## Mus musculus Uqcrc1 – Cytochrome b-c1 complex subunit 1, mitochondrial [Q9CZ13] (entries 1 to 298 of 597)

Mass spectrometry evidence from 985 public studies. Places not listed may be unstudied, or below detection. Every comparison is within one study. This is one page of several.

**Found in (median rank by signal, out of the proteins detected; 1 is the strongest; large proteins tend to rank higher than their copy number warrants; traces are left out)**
- intestinal epithelial cells | #36 of 7300 (1 study)
- colon epithelium (Mus musculus with Citrobacter rodentium) | #38 of 6300 (1 study)
- right ventricle | #41 of 4800 (4 studies, 34 to 66)
- Purkinje cells | #31 of 2600 (1 study)
- gastric epithelial cells | #41 of 4400 (1 study)
- left ventricle | #52 of 4700 (6 studies, 31 to 63)
- brown adipose tissue | #50 of 3800 (12 studies, middle half 38 to 68)
- heart infarct border zone | #45 of 2900 (1 study)
- small intestine epithelium | #55 of 4200 (2 studies, 54 to 56)
- heart | #49 of 3300 (40 studies, middle half 36 to 66)
- sperm | #64 of 4200 (3 studies, 29 to 81)
- adipose tissue | #80 of 6500 (1 study)
- skeletal muscle fibers | #40 of 1500 (3 studies, 31 to 94)
- kidney | #74 of 4800 (28 studies, middle half 54 to 120)
- olfactory bulb | #64 of 3600 (3 studies, 64 to 98)
- colon epithelial cells | #73 of 4700 (5 studies, 45 to 680)
- dentate gyrus | #68 of 3800 (2 studies, 53 to 84)
- proximal colon | #86 of 5900 (1 study)
- stomach | #100 of 7700 (3 studies, 77 to 360)
- heart left ventricle | #61 of 2500 (8 studies, middle half 39 to 67)
- distal colon | #95 of 6000 (1 study)
- kidney tubules | #100 of 6100 (2 studies, 80 to 120)
- large intestine | #120 of 7300 (1 study)
- primary hepatocytes | #100 of 4900 (2 studies, 61 to 140)
- cortical cultures (Mus musculus with Human alphaherpesvirus 1) | #94 of 4100 (1 study)
- diaphragm | #120 of 6100 (1 study)
- gonadal white adipose tissue | #50 of 1000 (1 study)
- type II pneumocytes | #62 of 1600 (1 study)
- thalamus | #110 of 5200 (2 studies, 66 to 160)
- cerebral cortex | #100 of 4400 (16 studies, middle half 92 to 250)
- intestinal juice | #31 of 360 (1 study)
- cardiomyocytes | #65 of 1600 (4 studies, 17 to 96)
- tibialis anterior muscle | #72 of 1900 (4 studies, 62 to 110)
- liver-recruited macrophages | #110 of 4600 (1 study)
- cerebellum | #100 of 3600 (11 studies, middle half 83 to 160)
- medial forebrain bundle | #64 of 1500 (1 study)
- triceps brachii muscle | #78 of 2000 (1 study)
- extensor digitorum longus muscle | #100 of 3400 (2 studies, 94 to 110)
- ventral mesencephalon | #68 of 1500 (1 study)
- frontal cortex | #120 of 4200 (3 studies, 90 to 170)
- cardiac outflow tract | #140 of 6200 (1 study)
- cecum | #120 of 4200 (1 study)
- caudate putamen | #69 of 1500 (1 study)
- muscle | #110 of 3500 (3 studies, 83 to 160)
- gonadal white adipocytes | #160 of 7600 (1 study)
- corpus callosum | #130 of 5100 (2 studies, 99 to 160)
- cortical neurons (Mus musculus with West Nile virus) | #130 of 4800 (1 study)
- gastrocnemius muscle | #89 of 2300 (8 studies, middle half 79 to 96)
- soleus muscle | #98 of 2700 (9 studies, middle half 88 to 110)
- left atrium | #140 of 5300 (2 studies, 59 to 220)
- mixed forebrain culture | #110 of 3300 (1 study)
- hippocampus | #120 of 4100 (48 studies, middle half 100 to 170)
- skeletal muscle | #100 of 3000 (18 studies, middle half 88 to 140)
- right atrium | #140 of 5500 (2 studies, 67 to 220)
- striatum | #130 of 4700 (11 studies, middle half 100 to 160)
- subcutaneous adipose tissue | #150 of 6200 (2 studies, 83 to 230)
- hepatocytes | #120 of 3600 (6 studies, 48 to 280)
- spermatocytes | #170 of 7000 (1 study)
- glomerulus | #130 of 4200 (5 studies, 63 to 340)
- gonadal adipose tissue | #170 of 6400 (1 study)
- spinal cord | #120 of 3300 (6 studies, 79 to 260)
- fetal liver HSPCs | #130 of 3800 (1 study)
- kidney glomerulus | #200 of 8800 (1 study)
- colon enterocytes | #84 of 1500 (1 study)
- brain | #140 of 4400 (45 studies, middle half 97 to 220)
- cortico-hippocampal neurons | #140 of 3800 (1 study)
- quadriceps muscle | #120 of 3100 (3 studies, 89 to 130)
- nucleus accumbens | #94 of 1700 (4 studies, 70 to 750)
- kidney (Mus musculus with Mouse kidney parvovirus) | #100 of 2100 (1 study)
- hippocampal CA pyramidal cell layer | #140 of 3800 (1 study)
- colon | #140 of 3400 (11 studies, middle half 120 to 220)
- colon absorptive progenitor cells | #95 of 1600 (1 study)
- intestinal organoids | #160 of 4600 (3 studies, 110 to 220)
- primary neurons | #170 of 5000 (2 studies, 110 to 220)
- hypothalamus | #150 of 3900 (9 studies, middle half 120 to 400)
- motor cortex | #110 of 2100 (1 study)
- Y1 cells | #140 of 3400 (1 study)
- osteoclasts | #150 of 3400 (1 study)
- prefrontal cortex | #190 of 5600 (4 studies, 77 to 260)
- circle of Willis | #170 of 4000 (1 study)
- mesangial cells | #160 of 3500 (1 study)
- thoracic aorta | #180 of 4400 (2 studies, 85 to 270)
- glomeruli | #270 of 9700 (1 study)
- brain endothelial cells | #150 of 3100 (7 studies, 73 to 290)
- mIMCD-3 cells | #190 of 5100 (2 studies, 150 to 240)
- ovary | #230 of 6900 (2 studies)
- small intestine | #220 of 6000 (2 studies, 110 to 330)
- colon crypt stem cells | #110 of 1600 (1 study)
- jejunum | #190 of 4500 (4 studies, 110 to 970)
- rectus femoris muscle | #150 of 2700 (1 study)
- visceral adipose tissue | #230 of 6300 (2 studies, 150 to 320)
- liver | #190 of 4400 (98 studies, middle half 140 to 280)
- testis | #200 of 4800 (10 studies, middle half 160 to 370)
- heart endothelial cells | #85 of 820 (1 study)
- forebrain excitatory neurons | #200 of 4700 (1 study)
- thymus | #270 of 7800 (3 studies, 180 to 480)
- naive CD4+ T cells | #180 of 3500 (4 studies, 130 to 290)
- liver sinusoidal endothelial cells | #250 of 6500 (1 study)
- ventral tegmental area | #180 of 3200 (1 study)
- cortical neurons | #220 of 4900 (9 studies, middle half 160 to 350)
- cortex | #160 of 2500 (5 studies, 120 to 280)
- round spermatids | #250 of 6100 (2 studies, 130 to 370)
- dentate gyrus granule cell layer | #200 of 3700 (1 study)
- colon secretory progenitor cells | #110 of 1100 (1 study)
- pancreatic epithelial cells | #240 of 5400 (1 study)
- dorsal root ganglion | #290 of 7900 (3 studies, 210 to 640)
- spleen T cells | #190 of 3300 (1 study)
- J774A.1 cells | #190 of 3200 (2 studies, 88 to 280)
- splenic red pulp macrophages | #270 of 6400 (1 study)
- muscle-tendon junction | #200 of 3400 (1 study)
- cultured hippocampal neurons | #220 of 4400 (1 study)
- aorta | #180 of 2800 (6 studies, 120 to 250)
- retina | #190 of 3000 (16 studies, middle half 140 to 280)
- activated CD4+ T cells | #240 of 4600 (2 studies, 190 to 280)
- submandibular gland | #220 of 3900 (1 study)
- spinal cord stem cell cultures | #250 of 4900 (1 study)
- hippocampal neurons | #310 of 7300 (2 studies, 180 to 430)
- intestine | #280 of 6000 (4 studies, 210 to 620)
- microglia | #270 of 5600 (10 studies, middle half 190 to 330)
- brainstem | #210 of 3300 (1 study)
- glomerular endothelial cells | #240 of 4000 (1 study)
- subcutaneous white adipose tissue | #290 of 6100 (3 studies, 150 to 310)
- epididymal white adipose tissue | #260 of 4800 (5 studies, 170 to 560)
- blood progenitor cells | #340 of 8300 (1 study)
- B cells | #290 of 6000 (3 studies, 100 to 1600)
- medial prefrontal cortex | #190 of 2400 (1 study)
- Neuro-2a cells | #280 of 5200 (4 studies, 160 to 360)
- colon tuft cells | #110 of 830 (1 study)
- spleen B cells | #310 of 5900 (2 studies, 230 to 380)
- neural stem cells | #240 of 3600 (4 studies, 150 to 1000)
- kidney cortex | #170 of 1700 (2 studies, 48 to 290)
- splenic CD4+ T cells | #170 of 1700 (1 study)
- sciatic nerve | #320 of 6400 (5 studies, 250 to 410)
- reprogrammed hepatocytes | #260 of 3800 (1 study)
- preCFU-E bone marrow progenitors | #280 of 4400 (1 study)
- IMG microglial cells | #370 of 7700 (2 studies, 210 to 540)
- cortical GFP-negative cells | #270 of 3900 (2 studies, 240 to 300)
- lacrimal gland | #160 of 1500 (1 study)
- late 2-cell embryo | #310 of 5200 (2 studies, 300 to 330)
- spinal cord macrophages | #400 of 8400 (1 study)
- bone marrow pro/pre-B cells | #280 of 4200 (1 study)
- bone marrow-derived dendritic cells (Mus musculus with Murine coronavirus) | #220 of 2600 (1 study)
- T cells | #310 of 5100 (4 studies, 210 to 840)
- forebrain | #300 of 4700 (2 studies, 230 to 370)
- pancreatic islets | #330 of 5500 (7 studies, 220 to 740)
- pelvis | #350 of 6100 (1 study)
- astrocytes | #370 of 6800 (2 studies, 71 to 660)
- activated B cells | #390 of 7800 (2 studies, 380 to 400)
- hippocampal slice culture | #190 of 1800 (1 study)
- pancreas | #310 of 4800 (4 studies, 130 to 400)
- lung tumor | #320 of 5000 (2 studies, 270 to 370)
- neural retina | #360 of 6200 (2 studies, 280 to 440)
- forearm bone | #360 of 6400 (1 study)
- lung | #330 of 5400 (20 studies, middle half 270 to 500)
- pulmonary artery smooth muscle cells | #220 of 2200 (1 study)
- suprachiasmatic nucleus | #180 of 1500 (1 study)
- kidney medullary cells | #300 of 4200 (1 study)
- skeletal muscle endothelial cells | #130 of 810 (1 study)
- hematopoietic progenitor cells | #380 of 6600 (1 study)
- peritoneal macrophages | #380 of 6800 (1 study)
- embryonic cerebral cortex | #370 of 6200 (2 studies, 340 to 400)
- AML cells | #360 of 5600 (1 study)
- cortical cultures | #250 of 2700 (2 studies, 84 to 410)
- blastocyst | #320 of 4200 (5 studies, 270 to 350)
- late 1-cell embryo | #350 of 5200 (2 studies, 340 to 360)
- neuroblastoma tumor | #450 of 8200 (2 studies, 410 to 480)
- J774A.1 cells (Mus musculus with Mycobacterium smegmatis) | #100 of 430 (1 study)
- bone marrow | #330 of 4400 (4 studies, 140 to 610)
- embryonic heart ventricle | #110 of 500 (1 study)
- iKras PDAC cells | #360 of 5100 (1 study)
- ileum | #200 of 1600 (3 studies, 120 to 330)
- MIN6 cells | #380 of 5600 (2 studies, 270 to 490)
- hematopoietic stem cells | #200 of 1500 (3 studies, 99 to 560)
- alveolar type 2 cells | #310 of 3700 (1 study)
- bone marrow-derived dendritic cells | #270 of 2900 (2 studies, 220 to 320)
- retinal progenitor cells | #350 of 4700 (1 study)
- flexor digitorum brevis muscle | #210 of 1700 (1 study)
- colon (Mus musculus with Citrobacter rodentium) | #350 of 4700 (1 study)
- MutuDC cells | #410 of 6400 (1 study)
- spinal cord neural stem cells | #380 of 5400 (1 study)
- fibroblasts | #420 of 6400 (2 studies, 310 to 530)
- aortic arch | #220 of 1700 (3 studies, 130 to 240)
- blood basophils | #320 of 3700 (1 study)
- naive CD8+ T cells | #360 of 4700 (2 studies, 340 to 380)
- cone photoreceptors | #180 of 1100 (1 study)
- back skin | #320 of 3600 (1 study)
- cerebral microvessels | #260 of 2300 (1 study)
- primary myoblasts | #380 of 5000 (2 studies, 140 to 630)
- leukemia stem cells | #420 of 6100 (2 studies, 370 to 470)
- spleen | #440 of 6600 (11 studies, middle half 380 to 540)
- prostate | #310 of 3100 (2 studies, 270 to 350)
- CD8+ T cells | #450 of 6500 (15 studies, middle half 380 to 690)
- Ba/F3 cells | #390 of 4900 (3 studies, 360 to 430)
- lymph node fibroblastic reticular cells | #300 of 2800 (1 study)
- feces (microbial community with Mus musculus) | #130 of 500 (4 studies, 71 to 280)
- C2C12 cells | #440 of 6100 (2 studies, 400 to 490)
- granulosa cells | #320 of 3200 (1 study)
- liver endothelial cells | #360 of 4100 (1 study)
- CD4+ T cells | #450 of 6100 (9 studies, middle half 270 to 590)
- cecal submucosal edema | #260 of 2100 (1 study)
- C2C12 myotubes | #350 of 3700 (4 studies, 150 to 840)
- cortical thymic epithelial cells | #320 of 2900 (1 study)
- small cell lung cancer cells | #440 of 5700 (1 study)
- cultured microglia | #490 of 7000 (1 study)
- Hoxb8-derived macrophages | #420 of 5100 (2 studies, 350 to 490)
- peritoneal exudate cells | #400 of 4700 (1 study)
- paw skin | #490 of 6900 (2 studies, 490 to 500)
- marginal zone B cells | #420 of 4900 (1 study)
- splenic marginal zone B cells | #420 of 4900 (1 study)
- intestinal dendritic cells | #140 of 580 (1 study)
- podocytes | #440 of 5500 (2 studies, 180 to 710)
- calvaria | #400 of 4600 (1 study)
- head | #460 of 5800 (1 study)
- MII oocytes | #370 of 3800 (4 studies, 330 to 380)
- preMegE bone marrow progenitors | #390 of 4200 (1 study)
- germinal vesicle oocytes | #370 of 3800 (2 studies, 360 to 380)
- γδT17 cells | #480 of 6100 (1 study)
- bone marrow monocytes | #410 of 4100 (1 study)
- hepatoma cells | #590 of 8600 (1 study)
- RAW264.7 cells | #450 of 4900 (5 studies, 280 to 1100)
- embryo | #480 of 5400 (2 studies, 440 to 510)
- Hoxb8 progenitor cells | #450 of 4800 (1 study)
- preosteoclasts | #490 of 5600 (1 study)
- 8-cell embryo | #290 of 1900 (4 studies, 270 to 350)
- sublingual gland | #410 of 3900 (1 study)
- spermatogonia | #510 of 5900 (2 studies, 330 to 690)
- oocytes and preimplantation embryos | #340 of 2600 (1 study)
- embryonic stem cells | #480 of 4900 (26 studies, middle half 390 to 550)
- pancreatic cancer cells | #580 of 7100 (1 study)
- NSC-34 cells | #560 of 6300 (1 study)
- morula | #350 of 2400 (4 studies, 300 to 400)
- aortic root | #350 of 2400 (1 study)
- NCU10K cells | #430 of 3600 (1 study)
- lung endothelial cells | #210 of 900 (1 study)
- tendon | #390 of 3000 (2 studies, 260 to 520)
- colonic mucus | #280 of 1500 (1 study)
- 4-cell embryo | #300 of 1700 (4 studies, 280 to 340)
- femur | #450 of 3700 (2 studies, 420 to 470)
- hippocampal graft (Homo sapiens with Mus musculus) | #640 of 7600 (1 study)
- immortalized macrophages | #430 of 3400 (2 studies, 360 to 500)
- gastruloids | #530 of 5000 (1 study)
- GT1-7 cells | #460 of 3700 (1 study)
- back skin dermis | #330 of 1900 (1 study)
- alveolar macrophages | #480 of 4000 (1 study)
- LM3 cells | #580 of 5800 (1 study)
- natural killer cells | #510 of 4600 (2 studies, 500 to 530)
- BV-2 cells | #600 of 6000 (5 studies, 420 to 750)
- ear dermis | #340 of 2000 (1 study)
- bEnd.3 cells | #560 of 5300 (2 studies, 510 to 620)
- peritoneal mast cells | #530 of 4700 (1 study)
- bone marrow neutrophils | #480 of 3700 (4 studies, 280 to 650)
- dorsal root ganglion macrophages | #340 of 1900 (1 study)
- somites | #680 of 7500 (1 study)
- anterior presomitic mesoderm | #680 of 7500 (1 study)
- 2-cell embryo | #340 of 1800 (2 studies, 320 to 360)
- EpH4 cells | #340 of 1800 (1 study)
- ileum (Mus musculus with Schistosoma mansoni) | #260 of 1100 (1 study)
- lymph node T cells | #660 of 7000 (1 study)
- posterior presomitic mesoderm | #690 of 7400 (1 study)
- 3T3-L1 adipocytes | #440 of 3000 (1 study)
- muscle satellite cells | #420 of 2700 (1 study)
- cytotoxic T cells | #660 of 6600 (5 studies, 430 to 1000)
- Hoxb8-derived neutrophils | #510 of 3900 (1 study)
- cancer-associated fibroblasts | #600 of 5500 (1 study)
- 1-cell embryo | #370 of 2000 (2 studies, 360 to 380)
- intestinal smooth muscle | #260 of 960 (1 study)
- lineage-negative bone marrow cells | #520 of 4000 (1 study)
- pancreatic beta cells | #430 of 2700 (2 studies, 46 to 820)
- embryo head | #720 of 7400 (1 study)
- AML12 cells | #540 of 4100 (3 studies, 370 to 560)
- B16-F10 cells | #720 of 7400 (1 study)
- renal proximal tubule cells | #380 of 2000 (1 study)
- Renca cells | #260 of 920 (1 study)
- MEF cells | #610 of 5100 (1 study)
- inhibitory forebrain neurons | #530 of 3800 (1 study)
- abscess interface (Mus musculus with Staphylococcus aureus) | #410 of 2200 (1 study)
- embryonic fibroblasts | #610 of 4800 (26 studies, middle half 460 to 760)
- forepaw | #520 of 3500 (1 study)
- trachea | #320 of 1300 (1 study)
- superior mesenteric artery | #440 of 2400 (1 study)
- kidney abscess (Mus musculus with Staphylococcus aureus) | #410 of 2100 (1 study)
- LSK hematopoietic stem and progenitor cells | #350 of 1500 (1 study)
- lung neutrophils | #570 of 4000 (2 studies, 360 to 780)
- muscle stem cells | #690 of 5900 (2 studies, 240 to 1100)
- pre-B cells | #500 of 3000 (2 studies, 430 to 570)
- neural progenitor cells | #580 of 4000 (2 studies, 540 to 620)
- B16 cells | #690 of 5600 (1 study)
- lung fibroblasts | #790 of 7100 (1 study)
- pluripotent stem cells | #790 of 7000 (1 study)
- cortical astrocytes | #590 of 3900 (2 studies, 180 to 1000)
- BMA3.1A7 cells | #700 of 5500 (1 study)
- intestinal crypts | #580 of 3800 (2 studies, 88 to 1100)
- lung adenocarcinoma cells | #720 of 5500 (1 study)
- Paneth cells | #660 of 4600 (1 study)
- CT26 cells | #450 of 2100 (1 study)
- small mesenteric artery | #320 of 1100 (1 study)
- bone marrow-derived macrophages | #590 of 3600 (13 studies, middle half 570 to 870)
- carotid artery | #170 of 300 (1 study)